## F24I3.80, At3g57000 in Arabidopsis thaliana

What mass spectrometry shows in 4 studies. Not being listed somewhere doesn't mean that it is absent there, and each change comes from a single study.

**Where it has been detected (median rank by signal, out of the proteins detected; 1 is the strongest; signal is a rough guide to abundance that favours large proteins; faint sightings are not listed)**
- mature pollen: #920 of 3700 (1 study)
- seed: #5200 of 7800 (1 study)

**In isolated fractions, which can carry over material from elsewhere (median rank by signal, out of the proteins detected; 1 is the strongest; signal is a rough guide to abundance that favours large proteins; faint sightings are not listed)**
- cell suspension culture, soluble fraction: #1500 of 6000 (1 study)

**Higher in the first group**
- imbibed (48 h) vs after-ripened seeds, monosomal fraction — seeds of Arabidopsis thaliana accession Col-0 — 3.8x (n=3)

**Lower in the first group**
- Cvi-0 vs Col-0, imbibed seeds, monosomal fraction — seeds of Arabidopsis thaliana accession Cvi-0 vs seeds of Arabidopsis thaliana accession Col-0 — 6.1x (n=3)